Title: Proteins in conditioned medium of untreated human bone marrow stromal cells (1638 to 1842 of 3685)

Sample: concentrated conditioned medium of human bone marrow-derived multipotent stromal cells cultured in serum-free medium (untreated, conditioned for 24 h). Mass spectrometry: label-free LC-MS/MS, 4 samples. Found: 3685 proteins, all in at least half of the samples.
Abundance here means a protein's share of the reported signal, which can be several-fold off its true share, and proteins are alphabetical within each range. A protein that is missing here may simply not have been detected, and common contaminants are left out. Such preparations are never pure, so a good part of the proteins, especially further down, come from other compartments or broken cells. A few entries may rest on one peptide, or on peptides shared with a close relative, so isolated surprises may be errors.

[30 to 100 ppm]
ABCE1: annotated in: cytoplasm and mitochondrion; ACAA1: annotated in: peroxisome; ACADVL: annotated in: mitochondrion; ACP2: annotated in: lysosome; ADAMTS7: annotated in: secreted and extracellular space; AHNAK2: annotated in: nucleus; AIDA; AK6: annotated in: cytoplasm and nucleus; ALYREF: annotated in: nucleus and cytoplasm; AMOT: annotated in: cell junction and tight junction; AOC1: annotated in: secreted and extracellular space; AP1S1/AP1S2/AP1S3: annotated in: Golgi and cytoplasmic vesicle membrane; ARL3: annotated in: Golgi and cytoplasm; ARL8A/ARL8B: annotated in: late endosome membrane and lysosome; ATG7: annotated in: cytoplasm and preautophagosomal structure; ATP2A2: annotated in: endoplasmic reticulum and sarcoplasmic reticulum membrane; ATP6V1D: annotated in: membrane and cytoplasmic vesicle.
AVP: annotated in: secreted; B3GNT9: annotated in: Golgi; BST1: annotated in: cell membrane; BUB3: annotated in: nucleus and chromosome; CBX5: annotated in: nucleus and chromosome; CD9: annotated in: cell membrane and membrane; CDK5RAP3: annotated in: endoplasmic reticulum and cytoplasm; CEMIP2: annotated in: cell membrane; CFB: annotated in: secreted and cell surface; CIAPIN1: annotated in: cytoplasm and nucleus; CLSTN3: annotated in: postsynaptic cell membrane and endoplasmic reticulum; CNP: annotated in: membrane and melanosome; CNPY4: annotated in: secreted; CNTNAP3B/CNTNAP4/CNTNAP3: annotated in: membrane; COL13A1: annotated in: cell membrane and postsynaptic cell membrane; COL2A1: annotated in: secreted and extracellular space; COMT: annotated in: cytoplasm and cell membrane.
COPS8: annotated in: cytoplasm and nucleus; CP: annotated in: secreted; CRYAB: annotated in: cytoplasm and nucleus; CXCL2/CXCL1/CXCL3: annotated in: secreted; DAB2: annotated in: cytoplasm and cytoplasmic vesicle; DCTN6: annotated in: cytoplasm and cytoskeleton; DDOST: annotated in: endoplasmic reticulum; DDX3X/DDX4/DDX3Y: annotated in: cell membrane and nucleus; DDX6: annotated in: cytoplasm and p-body; DHX9: annotated in: nucleus and nucleoplasm; DIABLO: annotated in: mitochondrion and cytoplasm; DSP: annotated in: cell junction and desmosome; ECM2: annotated in: secreted and extracellular space; EGFR: annotated in: cell membrane and endoplasmic reticulum; EIF4A2; EIF4EBP1: annotated in: cytoplasm and nucleus; EIF4G2.
EML4: annotated in: cytoplasm and cytoskeleton; EPN1: annotated in: cytoplasm and cell membrane; F10: annotated in: secreted; FAM180A: annotated in: secreted; FAM98A; FLRT2: annotated in: cell membrane and endoplasmic reticulum; FSTL3: annotated in: secreted and nucleus; G3BP2: annotated in: cytoplasm and stress granule; GALNT6: annotated in: Golgi; GALNT7: annotated in: Golgi; GCLC; GFPT2; GIPC3/GIPC1; GRWD1: annotated in: nucleus and nucleolus; HDAC2: annotated in: nucleus and cytoplasm; HIBCH: annotated in: mitochondrion; HK2: annotated in: mitochondrion and cytoplasm.
HMGB3: annotated in: nucleus and chromosome; HNRNPUL1: annotated in: nucleus; HNRNPUL2: annotated in: nucleus; IAH1; IPO4: annotated in: cytoplasm and nucleus; IRGQ: annotated in: lysosome and cytoplasmic vesicle; ISYNA1: annotated in: cytoplasm; JAG1: annotated in: membrane and cell membrane; JAM3: annotated in: cell membrane and cell junction; KIFBP: annotated in: cytoplasm and cytoskeleton; KLC1/KLC2/KLC4: annotated in: cell projection and growth cone; KYAT3; LMNB1: annotated in: nucleus; LMNB2: annotated in: nucleus; LRPAP1: annotated in: rough endoplasmic reticulum lumen and endoplasmic reticulum; LRRC47; LRRFIP2.
LY96: annotated in: secreted and extracellular space; MAP7D1: annotated in: cytoplasm and cytoskeleton; MARCKSL1: annotated in: cytoplasm and cytoskeleton; MCTS1: annotated in: cytoplasm; MFAP4: annotated in: secreted and extracellular space; MICAL1: annotated in: cytoplasm and cytoskeleton; MOB1B/MOB1A: annotated in: cytoplasm and nucleus; MOXD1: annotated in: endoplasmic reticulum; MPZL1: annotated in: membrane; MSRB3: annotated in: endoplasmic reticulum and mitochondrion; MYCBP: annotated in: cytoplasm and nucleus; MYLK: annotated in: cytoplasm and cell projection; NCDN: annotated in: cytoplasm and cytosol; NEXN: annotated in: cytoplasm and cytoskeleton; NOA1: annotated in: mitochondrion; NOP2: annotated in: nucleus and nucleolus; NQO2: annotated in: cytoplasm.
NT5DC2: annotated in: cytoplasm; NTN4: annotated in: secreted and extracellular space; NUDT2; OAT: annotated in: mitochondrion; OSBP: annotated in: cytoplasm and cytosol; OXCT1/OXCT2: annotated in: mitochondrion; PAIP2: annotated in: cytoplasm; PAPSS1; PAWR: annotated in: cytoplasm and nucleus; PCYOX1: annotated in: lysosome; PDCL3: annotated in: cytoplasm and perinuclear region; PDGFRA: annotated in: cell membrane and cell projection; PEF1: annotated in: cytoplasm and endoplasmic reticulum; PGM2L1: annotated in: cytoplasm and cytosol; PGRMC2: annotated in: membrane and nucleus; PIK3C3: annotated in: midbody and late endosome; PIR: annotated in: nucleus and cytoplasm.
PITPNA: annotated in: cytoplasm and nucleus; PITRM1: annotated in: mitochondrion; PLXNA2/PLXNA1: annotated in: cell membrane; PML: annotated in: nucleus and nucleoplasm; PPID: annotated in: cytoplasm and nucleus; PPP1CC: annotated in: cytoplasm and nucleus; PPP1R18: annotated in: cytoplasm and cytoskeleton; PPP1R2; PPP2R2A; PPP2R5D: annotated in: cytoplasm and nucleus; PPP6C: annotated in: mitochondrion and cytoplasm; PPT1: annotated in: lysosome and secreted; PREPL: annotated in: cytoplasm and cytosol; PRPS2/PRPS1/PRPS1L1; PSMD10: annotated in: cytoplasm and nucleus; PTPN1: annotated in: endoplasmic reticulum; PTPRF: annotated in: membrane.
PTPRS: annotated in: cell membrane and cell projection; PTRHD1; PUF60: annotated in: nucleus; PWP1: annotated in: nucleus and nucleolus; QDPR; RAB21: annotated in: endoplasmic reticulum and Golgi; RABGGTA; RABL6: annotated in: cytoplasm and nucleus; RAP2A/RAP2C/RAP2B: annotated in: midbody and cell projection; RASA1: annotated in: cytoplasm; RBP1: annotated in: cytoplasm and lipid droplet; RFTN1: annotated in: cell membrane and cytoplasm; RFX8: annotated in: nucleus; ROCK2: annotated in: cytoplasm and cell membrane; RPL36A/RPL36AL: annotated in: cytoplasm; RPN1: annotated in: endoplasmic reticulum and melanosome; RPS15: annotated in: cytoplasm.
RPS27L/RPS27; RRAGC: annotated in: cytoplasm and nucleus; RRM2B: annotated in: cytoplasm and nucleus; S100A9: annotated in: secreted and cytoplasm; SAE1: annotated in: nucleus; SAR1A: annotated in: endoplasmic reticulum and Golgi; SDF2L1: annotated in: endoplasmic reticulum; SDHA: annotated in: mitochondrion; SEC23IP: annotated in: cytoplasmic vesicle and copii-coated vesicle membrane; SELENOF: annotated in: endoplasmic reticulum; SEPHS1: annotated in: cell membrane and nucleus; SEPTIN10: annotated in: cytoplasm and cytoskeleton; SERPINA9: annotated in: secreted and cytoplasm; SETD7: annotated in: nucleus and chromosome; SF3A3: annotated in: nucleus; SF3B1: annotated in: nucleus; SF3B2: annotated in: nucleus.
SGTA: annotated in: cytoplasm and nucleus; SH3GL2/SH3GL1: annotated in: cytoplasm and membrane; SIRPG/SIRPA/SIRPB1: annotated in: membrane; SLC25A3: annotated in: mitochondrion; SLIT2: annotated in: secreted; SNRPA1: annotated in: nucleus; SNRPF: annotated in: cytoplasm and cytosol; SNX9: annotated in: cytoplasmic vesicle membrane and cell membrane; SPRYD4; SSR1: annotated in: endoplasmic reticulum; SSRP1: annotated in: nucleus and nucleolus; SUSD5: annotated in: membrane; SVEP1: annotated in: secreted and nucleus; TES: annotated in: cytoplasm and cell junction; TGFBR3: annotated in: cell membrane and secreted; TMED10: annotated in: endoplasmic reticulum and Golgi; TMED4: annotated in: endoplasmic reticulum.
TNFRSF12A: annotated in: membrane; TPBG: annotated in: cell membrane; TPST1: annotated in: Golgi; TSG101: annotated in: cytoplasm and early endosome membrane; TSKU: annotated in: secreted; TUBB4A: annotated in: cytoplasm and cytoskeleton; TXLNA; UBE2H; UPF1: annotated in: cytoplasm and p-body; UTRN: annotated in: postsynaptic cell membrane and cytoplasm; UXS1: annotated in: Golgi; VDAC1: annotated in: mitochondrion and cell membrane; VDAC2: annotated in: mitochondrion and membrane; WASL: annotated in: cytoplasm and cytoskeleton; YARS1: annotated in: cytoplasm and nucleus; ZBTB8OS; ZHX2: annotated in: nucleus.
ZPR1: annotated in: nucleus and nucleolus.